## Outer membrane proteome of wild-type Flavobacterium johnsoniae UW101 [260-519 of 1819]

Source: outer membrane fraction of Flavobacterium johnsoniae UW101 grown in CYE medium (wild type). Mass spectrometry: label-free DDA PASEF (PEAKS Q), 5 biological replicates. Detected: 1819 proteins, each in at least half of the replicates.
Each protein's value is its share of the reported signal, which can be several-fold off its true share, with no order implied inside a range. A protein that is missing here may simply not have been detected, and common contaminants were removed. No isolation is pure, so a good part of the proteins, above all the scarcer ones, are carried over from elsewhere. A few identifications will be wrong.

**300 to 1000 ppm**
* atpA ATP synthase subunit alpha
* atpD ATP synthase subunit beta
* atpF ATP synthase subunit b
* atpG ATP synthase gamma chain
* efp Elongation factor P
* eno Enolase
* ettA Energy-dependent translational throttle protein EttA
* fabZ Multifunctional fusion protein
* Fjoh_0057 Phytoene dehydrogenase-related protein
* Fjoh_0075 Short-chain dehydrogenase/reductase SDR
* Fjoh_0110 DUF4199 domain-containing protein
* Fjoh_0118 TonB-dependent receptor, plug
* Fjoh_0129 Carboxypeptidase-like regulatory domain-containing protein
* Fjoh_0139 Histone family protein DNA-binding protein
* Fjoh_0151 Hypothetical lipoprotein
* Fjoh_0174 Hypothetical lipoprotein
* Fjoh_0198 DUF2807 domain-containing protein
* Fjoh_0206 Signal peptidase I
* Fjoh_0225 Peptidase subfamily M48-like protein
* Fjoh_0248 Hypothetical lipoprotein
* Fjoh_0260 Heat shock protein Hsp90
* Fjoh_0275 META domain-containing protein
* Fjoh_0328 Polysaccharide biosynthesis protein CapD
* Fjoh_0353 Polysaccharide export protein
* Fjoh_0488 TPR repeat-containing protein
* Fjoh_0491 Biopolymer transporter ExbD
* Fjoh_0504 Uncharacterized protein
* Fjoh_0514 DAHP synthetase I/KDSA
* Fjoh_0610 MORN repeat protein
* Fjoh_0618 GspD-like type II secretion system secretin protein
* Fjoh_0633 Lipid A deacylase LpxR family protein
* Fjoh_0732 Peptidase subfamily M23B-like protein
* Fjoh_0782 SusC-like TonB-dependent receptor
* Fjoh_0968 Acyl-(Acyl-carrier-protein) desaturase
* Fjoh_1007 Band 7 protein
* Fjoh_1034 Hypothetical lipoprotein
* Fjoh_1122 Aldose 1-epimerase
* Fjoh_1152 Aminopeptidase
* Fjoh_1212 RagB/SusD domain protein
* Fjoh_1213 SusC-like TonB-dependent receptor
* Fjoh_1316 OMP_b-brl_2 domain-containing protein
* Fjoh_1464 Surface antigen (D15)
* Fjoh_1475 Pyruvate dehydrogenase E1 component subunit beta
* Fjoh_1476 Carboxypeptidase-like regulatory domain-containing protein
* Fjoh_1485 Hypothetical lipoprotein
* Fjoh_1551 Aminopeptidase N
* Fjoh_1555 PorV domain-containing protein
* Fjoh_1588 TonB-dependent receptor
* Fjoh_1660 Cytochrome c oxidase, subunit III
* Fjoh_1692 DUF6089 domain-containing protein
* Fjoh_1731 DUF983 domain-containing protein
* Fjoh_1738 Malate synthase
* Fjoh_1765 Uncharacterized protein
* Fjoh_1773 Aminopeptidase N-like protein
* Fjoh_1781 YceI domain-containing protein
* Fjoh_1951 Aconitase
* Fjoh_2043 SusC-like TonB-dependent receptor
* Fjoh_2044 RagB/SusD domain protein
* Fjoh_2166 DUF1456 domain-containing protein
* Fjoh_2203 Protein translocase subunit yajC
* Fjoh_2367 Peptidylprolyl isomerase
* Fjoh_2368 Peptidylprolyl isomerase
* Fjoh_2420 Hypothetical lipoprotein
* Fjoh_2421 GTP cyclohydrolase
* Fjoh_2422 MetA-pathway of phenol degradation
* Fjoh_2475 DNA topoisomerase (ATP-hydrolyzing)
* Fjoh_2533 DUF5606 domain-containing protein
* Fjoh_2540 Cytochrome C oxidase Cbb3
* Fjoh_2583 ATPase AAA-2 domain protein
* Fjoh_2708 UspA domain protein
* Fjoh_2709 DNA mismatch repair protein MutS domain protein
* Fjoh_2736 Peptidase M42 family protein
* Fjoh_2776 UBA/THIF-type NAD/FAD binding protein
* Fjoh_2811 Orn/DAP/Arg decarboxylase 2
* Fjoh_2889 3-oxoacyl-[acyl-carrier-protein] reductase
* Fjoh_2894 SusC-like TonB-dependent receptor
* Fjoh_2920 Candidate beta-D/alpha-L-glycosyltransferase Glycosyltransferase family 2
* Fjoh_2944 Glutathione peroxidase
* Fjoh_2951 Cytochrome c assembly protein
* Fjoh_2959 Uncharacterized protein
* Fjoh_3078 Multicopper oxidase, type 3
* Fjoh_3092 TonB-dependent receptor, plug
* Fjoh_3226 RND efflux system, outer membrane lipoprotein, NodT family
* Fjoh_3297 Cell wall anchor protein
* Fjoh_3321 3-ketoacyl-CoA thiolase
* Fjoh_3389 Candidate beta-glycosidase Glycoside hydrolase family 3
* Fjoh_3415 OmpA/MotB domain protein
* Fjoh_3416 Nitrilase/cyanide hydratase and apolipoprotein N-acyltransferase
* Fjoh_3472 5'-Nucleotidase domain protein
* Fjoh_3473 Metallophosphoesterase
* Fjoh_3513 3-deoxy-8-phosphooctulonate synthase
* Fjoh_3524 RagB/SusD domain protein
* Fjoh_3901 TonB-dependent receptor
* Fjoh_3906 Hydrogenase (NiFe) small subunit HydA
* Fjoh_3907 Nickel-dependent hydrogenase, large subunit
* Fjoh_3938 NAD(P)-bd_dom domain-containing protein
* Fjoh_4065 Ribonucleoside-diphosphate reductase, alpha chain
* Fjoh_4199 DUF2911 domain-containing protein
* Fjoh_4336 Mg-chelatase subunit ChlI-like protein
* Fjoh_4413 Heat shock protein Hsp20
* Fjoh_4434 SusC-like TonB-dependent receptor
* Fjoh_4500 SusC-like TonB-dependent receptor
* Fjoh_4501 DUF541 domain-containing protein
* Fjoh_4512 Transketolase domain protein
* Fjoh_4573 DEAD/DEAH box helicase domain protein
* Fjoh_4590 Glyceraldehyde-3-phosphate dehydrogenase
* Fjoh_4612 Acetyl-CoA acetyltransferase
* Fjoh_4623 META domain-containing protein
* Fjoh_4655 Cysteine desulfurase
* Fjoh_4779 Hypothetical lipoprotein
* Fjoh_4785 TonB-dependent receptor
* Fjoh_4916 TonB-dependent receptor, plug
* Fjoh_4967 Hypothetical lipoprotein
* Fjoh_5007 Cytochrome-c peroxidase
* fumC Fumarate hydratase class II
* gldK GldK
* gyrA DNA gyrase subunit A
* icmF Fused isobutyryl-CoA mutase
* lepA Elongation factor 4
* lgt Phosphatidylglycerol--prolipoprotein diacylglyceryl transferase
* mntH Divalent metal cation transporter MntH
* mreB Cell shape-determining protein MreB
* panB 3-methyl-2-oxobutanoate hydroxymethyltransferase
* pgi Glucose-6-phosphate isomerase
* pncB Nicotinate phosphoribosyltransferase
* purA Adenylosuccinate synthetase
* rny Ribonuclease Y
* rplK Large ribosomal subunit protein uL11
* rplN Large ribosomal subunit protein uL14
* rpmA Large ribosomal subunit protein bL27
* rpsF Small ribosomal subunit protein bS6
* rpsH Small ribosomal subunit protein uS8
* rpsJ Small ribosomal subunit protein uS10
* rpsK Small ribosomal subunit protein uS11
* rpsM Small ribosomal subunit protein uS13
* rpsN Small ribosomal subunit protein uS14
* rpsO Small ribosomal subunit protein uS15
* rpsP Small ribosomal subunit protein bS16
* rpsS Small ribosomal subunit protein uS19
* secA Protein translocase subunit SecA
* sprA SprA
* sucD Succinate--CoA ligase
* tsf Elongation factor Ts

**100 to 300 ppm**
* ackA Acetate kinase
* corA Magnesium transport protein CorA
* dnaA Chromosomal replication initiator protein DnaA
* dnaJ Chaperone protein DnaJ
* fabV Enoyl-[acyl-carrier-protein] reductase [NADH]
* Fjoh_0022 Alanine dehydrogenase
* Fjoh_0105 Phosphate-selective porin O and P
* Fjoh_0183 Fibronectin, type III domain protein
* Fjoh_0202 Cobyrinic acid a,c-diamide synthase
* Fjoh_0281 DNA helicase
* Fjoh_0344 Uncharacterized protein
* Fjoh_0349 Nucleotidyl transferase
* Fjoh_0417 Outer membrane protein beta-barrel domain-containing protein
* Fjoh_0423 TonB-dependent receptor
* Fjoh_0521 Ribonucleoside-diphosphate reductase
* Fjoh_0532 TerB domain-containing protein
* Fjoh_0576 Carboxypeptidase-like regulatory domain-containing protein
* Fjoh_0649 4-hydroxythreonine-4-phosphate dehydrogenase
* Fjoh_0714 Aldo/keto reductase
* Fjoh_0725 Succinylglutamate desuccinylase/aspartoacylase
* Fjoh_0832 Exodeoxyribonuclease III
* Fjoh_0862 Haloacid dehalogenase domain protein hydrolase
* Fjoh_0881 Fumarate hydratase class I
* Fjoh_0903 Predicted collagenase (Porphyromonas type) MEROPS family U32
* Fjoh_0957 Delta-aminolevulinic acid dehydratase
* Fjoh_0999 AAA ATPase
* Fjoh_1028 Uncharacterized protein
* Fjoh_1046 Glycosyltransferase family 9
* Fjoh_1064 Nucleotidyl transferase
* Fjoh_1159 Zinc metalloprotease
* Fjoh_1216 Aspartate kinase
* Fjoh_1225 Aldehyde dehydrogenase (NAD(+))
* Fjoh_1327 Iron-sulfur cluster carrier protein
* Fjoh_1400 Candidate alpha-glucosidase Glycoside hydrolase family 97
* Fjoh_1415 PpiC-type peptidyl-prolyl cis-trans isomerase
* Fjoh_1507 Ferredoxin--NADP reductase
* Fjoh_1552 Dihydrolipoamide acetyltransferase component of pyruvate dehydrogenase complex
* Fjoh_1566 Candidate beta-glycosidase Glycoside hydrolase family 30
* Fjoh_1567 Candidate beta-glucosidase Glycoside hydrolase family 3
* Fjoh_1615 Transcriptional regulator, LacI family
* Fjoh_1677 Type IX secretion system membrane protein PorP/SprF
* Fjoh_1727 DegT/DnrJ/EryC1/StrS aminotransferase
* Fjoh_1741 Glutaminyl-tRNA synthetase
* Fjoh_1761 Methyltransferase type 11
* Fjoh_1875 TonB-dependent receptor
* Fjoh_1880 OMP_b-brl_3 domain-containing protein
* Fjoh_1994 Short-chain dehydrogenase/reductase SDR
* Fjoh_2111 Possible lipoprotein carrier protein LolA
* Fjoh_2343 Integral membrane protein TerC
* Fjoh_2424 Membrane protein YfhO
* Fjoh_2451 6-phosphogluconolactonase
* Fjoh_2461 D-isomer specific 2-hydroxyacid dehydrogenase, NAD-binding
* Fjoh_2520 Glycosyltransferase family 9
* Fjoh_2539 4Fe-4S ferredoxin, iron-sulfur binding domain protein
* Fjoh_2585 Tetratricopeptide TPR_2 repeat protein
* Fjoh_2587 Chromosome segregation protein
* Fjoh_2622 ABC transporter related
* Fjoh_2737 DUF4294 domain-containing protein
* Fjoh_2747 Hypothetical lipoprotein, peptidase family M48, Ste24p
* Fjoh_2750 Adhesin domain-containing protein
* Fjoh_2805 Transcriptional regulator, AsnC family
* Fjoh_2866 Uncharacterized protein
* Fjoh_2924 DNA helicase
* Fjoh_2941 Outer membrane efflux protein
* Fjoh_3179 TonB-dependent receptor, plug
* Fjoh_3180 Hypothetical lipoprotein
* Fjoh_3194 T9SS C-terminal target domain-containing protein
* Fjoh_3229 Two component transcriptional regulator, LytTR family
* Fjoh_3483 Two component transcriptional regulator, LytTR family
* Fjoh_3486 DUF2147 domain-containing protein
* Fjoh_3511 Hypothetical lipoprotein
* Fjoh_3521 Candidate beta-glucosidase Glycoside hydrolase family 3
* Fjoh_3736 Alpha/beta hydrolase fold protein
* Fjoh_4058 Anaerobic ribonucleoside-triphosphate reductase
* Fjoh_4194 SusC-like TonB-dependent receptor
* Fjoh_4208 Transcriptional regulator, XRE family
* Fjoh_4288 Uncharacterized protein
* Fjoh_4293 Outer membrane efflux protein
* Fjoh_4343 Hypothetical lipoprotein
* Fjoh_4487 Nitroreductase
* Fjoh_4503 Lipid A biosynthesis acyltransferase
* Fjoh_4505 Acyl carrier protein phosphodiesterase
* Fjoh_4527 Peptidoglycan-binding LysM
* Fjoh_4569 Glutamine cyclotransferase
* Fjoh_4672 RagB/SusD domain protein
* Fjoh_4720 Hypothetical lipoprotein
* Fjoh_4733 WGR domain protein
* Fjoh_4756 Acyl-CoA dehydrogenase domain protein
* Fjoh_4787 Saccharopine dehydrogenase
* Fjoh_4808 Beta-N-acetylhexosaminidase
* Fjoh_4816 Uncharacterized conserved protein UCP016719
* Fjoh_4819 Candidate beta-glycosidase Glycoside hydrolase family 3
* Fjoh_4879 Cytochrome bd ubiquinol oxidase, subunit I
* Fjoh_4881 Beta-lactamase domain protein
* ftsA Cell division protein FtsA
* ftsH ATP-dependent zinc metalloprotease FtsH
* glmS Glutamine--fructose-6-phosphate aminotransferase [isomerizing]
* hemH Ferrochelatase
* katG Catalase-peroxidase
* metK S-adenosylmethionine synthase
* mraY Phospho-N-acetylmuramoyl-pentapeptide-transferase
* nuoD NADH-quinone oxidoreductase subunit D
* nuoF NADH-quinone oxidoreductase subunit F
* nuoI NADH-quinone oxidoreductase subunit I
* nuoM NADH dehydrogenase subunit M
* nusG Transcription termination/antitermination protein NusG
* pgk Phosphoglycerate kinase
* purH Bifunctional purine biosynthesis protein PurH
* purL Phosphoribosylformylglycinamidine synthase
* pyrB Aspartate carbamoyltransferase catalytic subunit
* recA Protein RecA
* rplJ Large ribosomal subunit protein uL10
* rplO Large ribosomal subunit protein uL15
* rpmJ Large ribosomal subunit protein bL36
* rpoA DNA-directed RNA polymerase subunit alpha
* thrS Threonine--tRNA ligase
* wzc non-specific protein-tyrosine kinase